# Proteins of human tumor-adjacent normal lung tissue from lung squamous cell carcinoma surgery [1-269 of 10795]

Normal-appearing lung tissue was taken next to the tumor during surgery on untreated patients with lung squamous cell carcinoma. Protein levels were measured with isobaric (TMT) labeling against a common reference pool. Lung is a highly vascular organ, so its proteome includes much material from blood alongside airway epithelium, alveolar cells, stroma and immune cells.

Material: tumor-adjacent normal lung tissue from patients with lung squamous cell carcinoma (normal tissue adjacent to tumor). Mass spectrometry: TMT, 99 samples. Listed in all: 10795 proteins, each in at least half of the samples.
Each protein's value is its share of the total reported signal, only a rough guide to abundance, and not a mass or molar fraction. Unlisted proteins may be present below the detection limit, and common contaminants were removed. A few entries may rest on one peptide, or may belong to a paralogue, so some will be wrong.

rank,symbol,accession,protein name,amount (ppm)
1,VIM,P08670,Vimentin,7600
2,SERPINA1,P01009,Alpha-1-antitrypsin,5800
3,APOA1,P02647,Apolipoprotein A-I,5000
4,ANXA2,P07355,Annexin A2,4700
5,S100A6,P06703,Protein S100-A6,4500
6,LUM,P51884,Lumican,4100
7,FGA,P02671,Fibrinogen alpha chain,4000
8,GAPDH,P04406,Glyceraldehyde-3-phosphate dehydrogenase,3900
9,HBD,P02042,Hemoglobin subunit delta,3700
10,A2M,P01023,Alpha-2-macroglobulin,3500
11,DCN,P07585,Decorin,3300
12,PRDX2,P32119,Peroxiredoxin-2,3300
13,TAGLN2,P37802,Transgelin-2,3300
14,BGN,P21810,Biglycan,3200
15,TAGLN,Q01995,Transgelin,3200
16,S100A4,P26447,Protein S100-A4,3200
17,FGG,P02679,Fibrinogen gamma chain,3200
18,LMNA,P02545,Prelamin-A/C,3100
19,C3,P01024,Complement C3,3100
20,HNRNPA2B1,P22626,Heterogeneous nuclear ribonucleoproteins A2/B1,3100
21,FLNA,P21333,Filamin-A,3000
22,LGALS1,P09382,Galectin-1,2900
23,CAVIN1,Q6NZI2,Caveolae-associated protein 1,2900
24,MYH9,P35579,Myosin-9,2800
25,FGB,P02675,Fibrinogen beta chain,2700
26,OGN,P20774,Mimecan,2600
27,KRT8,P05787,"Keratin, type II cytoskeletal 8",2600
28,ADH1B,P00325,All-trans-retinol dehydrogenase [NAD(+)] ADH1B,2600
29,VCL,P18206,Vinculin,2500
30,TPM3,P06753,Tropomyosin alpha-3 chain,2500
31,FHL1,Q13642,Four and a half LIM domains protein 1,2500
32,PGK1,P00558,Phosphoglycerate kinase 1,2500
33,MYL6,P60660,Myosin light polypeptide 6,2500
34,PKM,P14618,Pyruvate kinase PKM,2500
35,TGM2,P21980,Protein-glutamine gamma-glutamyltransferase 2,2500
36,TPM2,P07951,Tropomyosin beta chain,2400
37,ORM1,P02763,Alpha-1-acid glycoprotein 1,2400
38,CFL1,P23528,Cofilin-1,2400
39,TPI1,P60174,Triosephosphate isomerase,2400
40,MSN,P26038,Moesin,2400
41,AHNAK,Q09666,Neuroblast differentiation-associated protein AHNAK,2400
42,PFN1,P07737,Profilin-1,2400
43,CALR,P27797,Calreticulin,2400
44,MIF,P14174,Macrophage migration inhibitory factor,2300
45,HP,P00738,Haptoglobin,2300
46,EHD2,Q9NZN4,EH domain-containing protein 2,2300
47,HPX,P02790,Hemopexin,2300
48,GC,P02774,Vitamin D-binding protein,2300
49,IGHA1,P01876,Immunoglobulin heavy constant alpha 1,2200
50,PRELP,P51888,Prolargin,2200
51,TPM1,P09493,Tropomyosin alpha-1 chain,2200
52,EEF1A1,P68104,Elongation factor 1-alpha 1,2200
53,TMSB4X,P62328,Thymosin beta-4,2200
54,APOA2,P02652,Apolipoprotein A-II,2200
55,ENO1,P06733,Alpha-enolase,2100
56,MYH11,P35749,Myosin-11,2100
57,TPM4,P67936,Tropomyosin alpha-4 chain,2100
58,BLVRB,P30043,Flavin reductase (NADPH),2000
59,KRT19,P08727,"Keratin, type I cytoskeletal 19",2000
60,S100A11,P31949,Protein S100-A11,2000
61,ANXA1,P04083,Annexin A1,2000
62,MYH10,P35580,Myosin-10,2000
63,DPYSL2,Q16555,Dihydropyrimidinase-related protein 2,2000
64,FN1,P02751,Fibronectin,2000
65,HSPB1,P04792,Heat shock protein beta-1,2000
66,S100A8,P05109,Protein S100-A8,2000
67,TLN1,Q9Y490,Talin-1,2000
68,ACTN4,O43707,Alpha-actinin-4,2000
69,CAV1,Q03135,Caveolin-1,1900
70,IGHG1,P01857,Immunoglobulin heavy constant gamma 1,1900
71,IGHM,P01871,Immunoglobulin heavy constant mu,1900
72,CAVIN2,O95810,Caveolae-associated protein 2,1900
73,IFI30,P13284,Gamma-interferon-inducible lysosomal thiol reductase,1800
74,HSPA8,P11142,Heat shock cognate 71 kDa protein,1800
75,PARK7,Q99497,Parkinson disease protein 7,1700
76,S100A9,P06702,Protein S100-A9,1700
77,CSRP1,P21291,Cysteine and glycine-rich protein 1,1700
78,S100A10,P60903,Protein S100-A10,1700
79,SERPINA3,P01011,Alpha-1-antichymotrypsin,1700
80,AHSG,P02765,Alpha-2-HS-glycoprotein,1700
81,PEBP1,P30086,Phosphatidylethanolamine-binding protein 1,1600
82,NAPSA,O96009,Napsin-A,1600
83,ENSG00000211897,ENSG00000211897,,1600
84,CAP1,Q01518,Adenylyl cyclase-associated protein 1,1600
85,TKT,P29401,Transketolase,1600
86,PRDX6,P30041,Peroxiredoxin-6,1600
87,AGER,Q15109,Advanced glycosylation end product-specific receptor,1600
88,SPTAN1,Q13813,"Spectrin alpha chain, non-erythrocytic 1",1600
89,SPTBN1,Q01082,"Spectrin beta chain, non-erythrocytic 1",1600
90,ACTB,P60709,"Actin, cytoplasmic 1",1600
91,CP,P00450,Ceruloplasmin,1500
92,YWHAE,P62258,14-3-3 protein epsilon,1500
93,TPP1,O14773,Tripeptidyl-peptidase 1,1500
94,DES,P17661,Desmin,1500
95,AK1,P00568,Adenylate kinase isoenzyme 1,1500
96,LDHA,P00338,L-lactate dehydrogenase A chain,1500
97,HSP90B1,P14625,Endoplasmin,1500
98,LGALS3,P17931,Galectin-3,1500
99,RNH1,P13489,Ribonuclease inhibitor,1500
100,KNG1,P01042,Kininogen-1,1400
101,ACTN1,P12814,Alpha-actinin-1,1400
102,ALDH1A1,P00352,Aldehyde dehydrogenase 1A1,1400
103,FABP5,Q01469,Fatty acid-binding protein 5,1400
104,FBLN1,P23142,Fibulin-1,1400
105,NPM1,P06748,Nucleophosmin,1400
106,CLU,P10909,Clusterin,1400
107,PSAP,P07602,Prosaposin,1400
108,ANXA6,P08133,Annexin A6,1400
109,KRT7,P08729,"Keratin, type II cytoskeletal 7",1400
110,ANXA3,P12429,Annexin A3,1300
111,EZR,P15311,Ezrin,1300
112,LCP1,P13796,Plastin-2,1300
113,KRT18,P05783,"Keratin, type I cytoskeletal 18",1300
114,P4HB,P07237,Protein disulfide-isomerase,1300
115,HSP90AA1,P07900,Heat shock protein HSP 90-alpha,1300
116,ATP5F1A,P25705,"ATP synthase F(1) complex subunit alpha, mitochondrial",1300
117,HSP90AB1,P08238,Heat shock protein HSP 90-beta,1300
118,LASP1,Q14847,LIM and SH3 domain protein 1,1300
119,MDH1,P40925,"Malate dehydrogenase, cytoplasmic",1300
120,ARHGDIB,P52566,Rho GDP-dissociation inhibitor 2,1300
121,ADIRF,Q15847,Adipogenesis regulatory factor,1300
122,PLEC,Q15149,Plectin,1300
123,YWHAZ,P63104,14-3-3 protein zeta/delta,1300
124,DSTN,P60981,Destrin,1200
125,HSPG2,P98160,Basement membrane-specific heparan sulfate proteoglycan core protein,1200
126,ARHGDIA,P52565,Rho GDP-dissociation inhibitor 1,1200
127,PDIA3,P30101,Protein disulfide-isomerase A3,1200
128,IGHG2,P01859,Immunoglobulin heavy constant gamma 2,1200
129,UBA1,P22314,Ubiquitin-like modifier-activating enzyme 1,1200
130,APOC1,P02654,Apolipoprotein C-I,1200
131,COL14A1,Q05707,Collagen alpha-1(XIV) chain,1200
132,HNRNPK,P61978,Heterogeneous nuclear ribonucleoprotein K,1200
133,HSPA5,P11021,Endoplasmic reticulum chaperone BiP,1200
134,HNRNPM,P52272,Heterogeneous nuclear ribonucleoprotein M,1200
135,CALD1,Q05682,Caldesmon,1200
136,ITIH4,Q14624,Inter-alpha-trypsin inhibitor heavy chain H4,1200
137,CFH,P08603,Complement factor H,1200
138,PTBP1,P26599,Polypyrimidine tract-binding protein 1,1200
139,APOH,P02749,Beta-2-glycoprotein 1,1200
140,ORM2,P19652,Alpha-1-acid glycoprotein 2,1100
141,CAPG,P40121,Macrophage-capping protein,1100
142,FBP1,P09467,"Fructose-1,6-bisphosphatase 1",1100
143,MYO1C,O00159,Unconventional myosin-Ic,1100
144,LTA4H,P09960,Leukotriene A-4 hydrolase,1100
145,WARS1,P23381,"Tryptophan--tRNA ligase, cytoplasmic",1100
146,SEPTIN7,Q16181,Septin-7,1100
147,DPT,Q07507,Dermatopontin,1100
148,VCP,P55072,Transitional endoplasmic reticulum ATPase,1100
149,SELENBP1,Q13228,Methanethiol oxidase,1100
150,WDR1,O75083,WD repeat-containing protein 1,1100
151,CLTC,Q00610,Clathrin heavy chain 1,1100
152,CORO1A,P31146,Coronin-1A,1100
153,HNRNPA3,P51991,Heterogeneous nuclear ribonucleoprotein A3,1100
154,SERPING1,P05155,Plasma protease C1 inhibitor,1100
155,NPC2,P61916,NPC intracellular cholesterol transporter 2,1100
156,PTMA,P06454,Prothymosin alpha,1000
157,EEF2,P13639,Elongation factor 2,1000
158,ANXA4,P09525,Annexin A4,1000
159,VTN,P04004,Vitronectin,1000
160,APOA4,P06727,Apolipoprotein A-IV,1000
161,ADH5,P11766,Alcohol dehydrogenase class-3,990
162,CAPNS1,P04632,Calpain small subunit 1,990
163,COTL1,Q14019,Coactosin-like protein,980
164,YWHAB,P31946,14-3-3 protein beta/alpha,970
165,PPIB,P23284,Peptidyl-prolyl cis-trans isomerase B,970
166,TUBB,P07437,Tubulin beta chain,970
167,GSTO1,P78417,Glutathione S-transferase omega-1,970
168,CAPZB,P47756,F-actin-capping protein subunit beta,960
169,F13A1,P00488,Coagulation factor XIII A chain,960
170,MDH2,P40926,"Malate dehydrogenase, mitochondrial",960
171,COL6A3,P12111,Collagen alpha-3(VI) chain,960
172,NCL,P19338,Nucleolin,950
173,TALDO1,P37837,Transaldolase,950
174,ATP5F1B,P06576,"ATP synthase F(1) complex subunit beta, mitochondrial",950
175,HNRNPU,Q00839,Heterogeneous nuclear ribonucleoprotein U,940
176,FSCN1,Q16658,Fascin,930
177,SH3BGRL3,Q9H299,SH3 domain-binding glutamic acid-rich-like protein 3,930
178,ELANE,P08246,Neutrophil elastase,920
179,A1BG,P04217,Alpha-1B-glycoprotein,920
180,PSME1,Q06323,Proteasome activator complex subunit 1,920
181,PRDX5,P30044,"Peroxiredoxin-5, mitochondrial",920
182,SH3BGRL,O75368,Adapter SH3BGRL,920
183,DBI,P07108,Acyl-CoA-binding protein,920
184,ZYX,Q15942,Zyxin,910
185,GPI,P06744,Glucose-6-phosphate isomerase,910
186,PPL,O60437,Periplakin,900
187,SPTB,P11277,"Spectrin beta chain, erythrocytic",900
188,CES1,P23141,Liver carboxylesterase 1,900
189,IGHG4,P01861,Immunoglobulin heavy constant gamma 4,900
190,HNRNPD,Q14103,Heterogeneous nuclear ribonucleoprotein D0,900
191,FABP4,P15090,"Fatty acid-binding protein, adipocyte",890
192,CTSH,P09668,Pro-cathepsin H,890
193,HRG,P04196,Histidine-rich glycoprotein,880
194,APCS,P02743,Serum amyloid P-component,880
195,ILK,Q13418,Scaffold protein ILK,880
196,RAN,P62826,GTP-binding nuclear protein Ran,880
197,POSTN,Q15063,Periostin,880
198,ESD,P10768,S-formylglutathione hydrolase,870
199,H1-4,P10412,Histone H1.4,870
200,ITIH2,P19823,Inter-alpha-trypsin inhibitor heavy chain H2,870
201,CLIC4,Q9Y696,Chloride intracellular channel protein 4,870
202,GDI2,P50395,Rab GDP dissociation inhibitor beta,860
203,YWHAG,P61981,14-3-3 protein gamma,860
204,ASAH1,Q13510,Acid ceramidase,860
205,CLIC1,O00299,Chloride intracellular channel protein 1,860
206,PLS3,P13797,Plastin-3,850
207,LMNB2,Q03252,Lamin-B2,850
208,LDHB,P07195,L-lactate dehydrogenase B chain,840
209,F2,P00734,Prothrombin,830
210,CSTB,P04080,Cystatin-B,830
211,JCHAIN,P01591,Immunoglobulin J chain,830
212,STAU1,O95793,Double-stranded RNA-binding protein Staufen homolog 1,830
213,MYL9,P24844,Myosin regulatory light polypeptide 9,830
214,PLG,P00747,Plasminogen,830
215,LAP3,P28838,Cytosol aminopeptidase,830
216,AMBP,P02760,Protein AMBP,820
217,TPT1,P13693,Translationally-controlled tumor protein,820
218,AKR1B1,P15121,Aldo-keto reductase family 1 member B1,820
219,ITIH1,P19827,Inter-alpha-trypsin inhibitor heavy chain H1,810
220,ARPC2,O15144,Actin-related protein 2/3 complex subunit 2,810
221,C4BPA,P04003,C4b-binding protein alpha chain,810
222,CNN1,P51911,Calponin-1,810
223,PGD,P52209,"6-phosphogluconate dehydrogenase, decarboxylating",810
224,TPPP3,Q9BW30,Tubulin polymerization-promoting protein family member 3,800
225,MFAP4,P55083,Microfibril-associated glycoprotein 4,800
226,GANAB,Q14697,Neutral alpha-glucosidase AB,800
227,RPL11,P62913,Large ribosomal subunit protein uL5,790
228,RPLP0,P05388,Large ribosomal subunit protein uL10,790
229,CORO1C,Q9ULV4,Coronin-1C,790
230,ARPC5,O15511,Actin-related protein 2/3 complex subunit 5,780
231,GLO1,Q04760,Lactoylglutathione lyase,780
232,PDIA6,Q15084,Protein disulfide-isomerase A6,780
233,SLC4A1,P02730,Band 3 anion transport protein,780
234,HMGB1,P09429,High mobility group protein B1,770
235,SERPINB1,P30740,Leukocyte elastase inhibitor,770
236,RPS3A,P61247,Small ribosomal subunit protein eS1,770
237,ENSG00000153113,ENSG00000153113,,770
238,HSPB6,O14558,Heat shock protein beta-6,760
239,IDH1,O75874,Isocitrate dehydrogenase [NADP] cytoplasmic,760
240,UBE2N,P61088,Ubiquitin-conjugating enzyme E2 N,760
241,TAF15,Q92804,TATA-binding protein-associated factor 2N,750
242,FBLN5,Q9UBX5,Fibulin-5,740
243,PHB2,Q99623,Prohibitin-2,740
244,H2AX,P16104,Histone H2AX,740
245,RPSA,P08865,Small ribosomal subunit protein uS2,740
246,HSPD1,P10809,"60 kDa heat shock protein, mitochondrial",740
247,LMNB1,P20700,Lamin-B1,740
248,NONO,Q15233,Non-POU domain-containing octamer-binding protein,740
249,CBR1,P16152,Carbonyl reductase [NADPH] 1,730
250,S100A12,P80511,Protein S100-A12,730
251,HMGB2,P26583,High mobility group protein B2,730
252,PPA1,Q15181,Inorganic pyrophosphatase,730
253,DPYSL3,Q14195,Dihydropyrimidinase-related protein 3,730
254,ACTR3,P61158,Actin-related protein 3,720
255,RPL10A,P62906,Large ribosomal subunit protein uL1,720
256,ALDH2,P05091,"Aldehyde dehydrogenase, mitochondrial",720
257,MVP,Q14764,Major vault protein,720
258,RPL3,P39023,Large ribosomal subunit protein uL3,710
259,RPL8,P62917,Large ribosomal subunit protein uL2,710
260,CRIP2,P52943,Cysteine-rich protein 2,710
261,RPL31,P62899,Large ribosomal subunit protein eL31,710
262,APOE,P02649,Apolipoprotein E,700
263,PDLIM1,O00151,PDZ and LIM domain protein 1,700
264,CAPN2,P17655,Calpain-2 catalytic subunit,700
265,CTSB,P07858,Cathepsin B,700
266,IQGAP1,P46940,Ras GTPase-activating-like protein IQGAP1,700
267,RPL15,P61313,Large ribosomal subunit protein eL15,690
268,RPS16,P62249,Small ribosomal subunit protein uS9,690
269,CNDP2,Q96KP4,Cytosolic non-specific dipeptidase,690

Plasma proteins rank high, including alpha-1-antitrypsin, apolipoprotein A-I, the three fibrinogen chains, alpha-2-macroglobulin, haptoglobin and hemopexin, which reflects the blood held in lung tissue. Small leucine-rich proteoglycans of the extracellular matrix (lumican, decorin, biglycan, mimecan) and smooth-muscle and fibroblast proteins such as vimentin, transgelin and tropomyosins are also prominent. Tissue adjacent to a tumor may not be fully representative of healthy lung.